Title: SMIM20 Small integral membrane protein 20, Bos taurus

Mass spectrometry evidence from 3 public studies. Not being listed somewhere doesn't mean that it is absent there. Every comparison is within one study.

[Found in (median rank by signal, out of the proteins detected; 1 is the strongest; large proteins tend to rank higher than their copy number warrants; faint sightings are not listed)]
- sperm; no. 1200 of 2500 (1 study)
- kidney; no. 3200 of 5200 (1 study)

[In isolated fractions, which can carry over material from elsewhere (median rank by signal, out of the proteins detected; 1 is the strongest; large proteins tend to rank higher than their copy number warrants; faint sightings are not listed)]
- heart, mitochondria; no. 270 of 3500 (1 study)